**Glycine max LOC100817318 – Non-specific lipid-transfer protein**

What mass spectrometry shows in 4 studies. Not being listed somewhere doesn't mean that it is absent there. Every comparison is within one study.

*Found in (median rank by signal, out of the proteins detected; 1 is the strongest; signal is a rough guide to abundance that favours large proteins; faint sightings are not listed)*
• radicle: no. 41 of 3100 (1 study)
• tofu: no. 84 of 1300 (1 study)
• tempeh (microbial community with Glycine max): no. 100 of 1100 (1 study)
• alternative protein food: no. 230 of 4300 (1 study)
• root: no. 350 of 5500 (1 study)
• miso (microbial community with Glycine max): no. 400 of 1200 (1 study)